Oryza sativa Os06g0644100 (Os06g0644100 protein)

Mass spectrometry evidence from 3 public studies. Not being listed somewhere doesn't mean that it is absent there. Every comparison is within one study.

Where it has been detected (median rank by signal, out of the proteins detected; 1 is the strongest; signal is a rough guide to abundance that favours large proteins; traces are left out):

leaf | no. 2300 of 7700 (2 studies, 2000 to 2500)
seed | no. 2000 of 6000 (1 study)
shoot | no. 2800 of 4300 (1 study)
shoot (Oryza sativa with Rhizoctonia solani) | no. 2900 of 4300 (1 study)